== anc-1 Nuclear anchorage protein 1 in Caenorhabditis elegans ==

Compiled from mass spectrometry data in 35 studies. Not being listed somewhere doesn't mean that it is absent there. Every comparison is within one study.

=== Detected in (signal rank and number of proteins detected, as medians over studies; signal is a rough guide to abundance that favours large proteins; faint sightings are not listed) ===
* young adult	rank 30 of 3000 (4 studies, 14 to 120)
* whole animal	rank 49 of 4700 (4 studies, 24 to 490)
* larva	rank 66 of 3300 (1 study)
* dauer larva	rank 110 of 3100 (1 study)
* whole organism	rank 140 of 3800 (5 studies, 74 to 790)
* whole worm	rank 120 of 1400 (1 study)
* intestine	rank 160 of 2100 (1 study)
* whole body	rank 260 of 4900 (10 studies, middle half 150 to 340)
* gonad	rank 240 of 2500 (1 study)
* L4 larva	rank 390 of 3800 (2 studies, 49 to 730)
* adult worm	rank 320 of 2100 (1 study)
* germline	rank 260 of 720 (1 study)
* embryo	rank 640 of 1900 (1 study)
* gravid adult	rank 890 of 3400 (1 study)

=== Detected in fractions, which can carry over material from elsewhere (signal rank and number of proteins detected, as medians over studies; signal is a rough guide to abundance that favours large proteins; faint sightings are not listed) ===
* whole-animal lysate, soluble fraction	rank 18 of 4000 (1 study)
* whole animal, polysomes	rank 100 of 2900 (1 study)
* larva, soluble fraction	rank 73 of 790 (1 study)
* whole-animal lysate, insoluble fraction	rank 150 of 2700 (1 study)
* whole animal, insoluble fraction	rank 1100 of 3900 (1 study)

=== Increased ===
* single whole adult Caenorhabditis elegans worms; adult day 10 vs adult day 1: 2.4x (n=10)
* single whole adult Caenorhabditis elegans worms; adult day 5 vs adult day 1: 1.9x (n=11)
* whole adult C. elegans worms; day 5 vs day 1 of adulthood, wild type: 1.6x (n=4)
* whole adult Caenorhabditis elegans worms fed E. coli HT115; adult day 12 vs adult day 2, both control RNAi: 1.5x (n=5)

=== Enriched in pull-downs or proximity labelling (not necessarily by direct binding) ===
* streptavidin pull-downs from L4-stage Caenorhabditis elegans worms grown on OP50 with biotin at 25 C; MSTR-1::TurboID pull-down vs wild-type N2 (no TurboID): 6.3x (n=3)

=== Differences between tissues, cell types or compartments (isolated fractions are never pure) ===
* Caenorhabditis elegans; gonad vs intestine, single-worm tissue: 2x lower (n=6)
* Caenorhabditis elegans; gonad vs intestine, tissue pooled from five worms: 4.4x lower (n=4)
* Caenorhabditis elegans; gonad vs intestine: 6.3x lower (n=3)